**PHB1 (Prohibitin) in Chlamydomonas reinhardtii [CHLRE_02g088000v5]**

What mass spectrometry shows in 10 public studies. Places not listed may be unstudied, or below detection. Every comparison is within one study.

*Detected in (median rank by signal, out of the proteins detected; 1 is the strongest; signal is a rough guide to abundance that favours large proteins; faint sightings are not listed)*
* cultured cells  rank 700 of 1900 (9 studies, middle half 660 to 740)

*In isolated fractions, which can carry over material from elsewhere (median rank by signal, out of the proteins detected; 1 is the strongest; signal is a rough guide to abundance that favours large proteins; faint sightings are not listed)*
* cultured cells, mitochondria  rank 68 of 600 (1 study)
* cultured cells, thylakoid membranes  rank 150 of 1300 (1 study)